## Danio rerio Guanine nucleotide-binding protein-like 3 (gnl3)

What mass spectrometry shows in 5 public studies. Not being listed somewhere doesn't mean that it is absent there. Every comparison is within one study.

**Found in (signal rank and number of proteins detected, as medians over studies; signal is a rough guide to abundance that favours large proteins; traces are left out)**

* liver  rank 1700 of 5200 (1 study)
* larva  rank 2000 of 6000 (1 study)
* embryo  rank 2600 of 7700 (1 study)
* PAC2 cells  rank 2500 of 6400 (1 study)
* larval trunk  rank 3300 of 5700 (1 study)